Title: CELE_D2045.2 Proteasome component Ecm29 N-terminal domain-containing protein in Caenorhabditis elegans

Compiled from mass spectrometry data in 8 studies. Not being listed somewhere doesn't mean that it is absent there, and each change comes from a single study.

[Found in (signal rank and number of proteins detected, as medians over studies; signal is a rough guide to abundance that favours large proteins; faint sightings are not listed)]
  young adult [no. 720 of 5200 (2 studies, 670 to 770)]
  larva [no. 1000 of 3300 (1 study)]
  whole organism [no. 1300 of 4100 (2 studies, 1200 to 1300)]
  dauer larva [no. 1200 of 3100 (1 study)]
  whole body [no. 2700 of 5100 (2 studies, 2500 to 2900)]

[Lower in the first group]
  added Hsp17 vs no added chaperone, in soluble fraction of lysate from non-synchronized hsp-17 deletion Caenorhabditis elegans heated at 37 °C: 1.7x (n=4)
  added Sip1 vs no added chaperone, in soluble fraction of lysate from non-synchronized hsp-17 deletion Caenorhabditis elegans heated at 37 °C: 3.4x (n=4)

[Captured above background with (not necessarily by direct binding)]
  Sip1 pull-down vs pre-immune serum control, at 20 °C, in antiserum co-immunoprecipitations from lysate of mixed-stage Caenorhabditis elegans worms: 2.5x (n=3)
  Hsp16.2 pull-down vs pre-immune serum control, at 20 °C, in antiserum co-immunoprecipitations from lysate of mixed-stage Caenorhabditis elegans worms: 2.8x (n=3)
  Sip1 pull-down vs pre-immune serum control, at 37 °C, in antiserum co-immunoprecipitations from lysate of mixed-stage Caenorhabditis elegans worms: 3x (n=3)
  Hsp16.2 pull-down vs pre-immune serum control, at 37 °C, in antiserum co-immunoprecipitations from lysate of mixed-stage Caenorhabditis elegans worms: 4.2x (n=3)